Nup35 (Nucleoporin NUP35) in Rattus norvegicus

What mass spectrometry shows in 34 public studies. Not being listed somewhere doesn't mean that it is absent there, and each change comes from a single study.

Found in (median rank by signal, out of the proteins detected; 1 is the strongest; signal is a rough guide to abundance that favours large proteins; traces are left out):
Sertoli cells: #1000 of 4400 (1 study)
heart primordium: #1400 of 7200 (1 study)
INS-1E cells: #1800 of 10000 (1 study)
spermatocytes: #1200 of 4300 (1 study)
C6 cells: #720 of 1300 (1 study)
primitive heart tube: #1900 of 7100 (1 study)
thymus: #1400 of 3800 (1 study)
spermatids: #1500 of 4200 (1 study)
INS-1 832/13 cells: #1400 of 3200 (1 study)
prostate: #1500 of 3900 (1 study)
astrocytes: #1500 of 3700 (1 study)
cultured neuronal cells: #2200 of 6300 (1 study)
PC12 cells: #1700 of 3600 (1 study)
R28 cells: #2000 of 4200 (1 study)
NR8383 cells: #2400 of 6000 (1 study)
bone marrow mesenchymal stromal cells: #2700 of 7300 (1 study)
spinal cord: #2500 of 6000 (2 studies, 2100 to 2900)
oligodendrocyte precursor cells: #1900 of 3400 (1 study)
RCS cells: #2000 of 3400 (1 study)
INS-1 cells: #2400 of 4600 (1 study)
kidney tubules: #2700 of 5900 (1 study)
atrial cardiomyocytes: #2400 of 4400 (1 study)
submandibular gland: #2600 of 4700 (1 study)
testis: #2500 of 4200 (2 studies, 1900 to 3100)
lung: #3400 of 7600 (2 studies, 3200 to 3600)
cardiomyocytes: #2900 of 5500 (1 study)
heart: #2900 of 5400 (2 studies, 2700 to 3100)
glomerulus: #3200 of 6200 (1 study)
liver: #3200 of 5400 (2 studies, 2600 to 3700)
hippocampus: #4200 of 8000 (3 studies, 3800 to 5300)
right ventricle: #3500 of 5300 (1 study)
right atrium: #3700 of 5700 (1 study)
left ventricle: #3600 of 5400 (1 study)
left atrium: #3700 of 5600 (1 study)
neurointermediate lobe of pituitary: #4600 of 7400 (2 studies, 4600 to 4700)

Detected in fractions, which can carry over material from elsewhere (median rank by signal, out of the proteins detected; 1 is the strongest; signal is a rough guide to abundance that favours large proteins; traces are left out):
INS-1E cells, nucleus: #320 of 9300 (1 study)

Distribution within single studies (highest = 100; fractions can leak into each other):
fractions of INS-1E cells: nucleus 100, whole 8, membranes 1, cytoplasm 1

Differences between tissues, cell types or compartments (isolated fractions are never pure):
cytoplasm vs total lysate, in Rattus norvegicus INS-1E cells: 30-fold lower (n=3)
membrane fraction vs total lysate, in Rattus norvegicus INS-1E cells: 8.9-fold lower (n=3)
nucleus vs total lysate, in Rattus norvegicus INS-1E cells: 12-fold higher (n=3)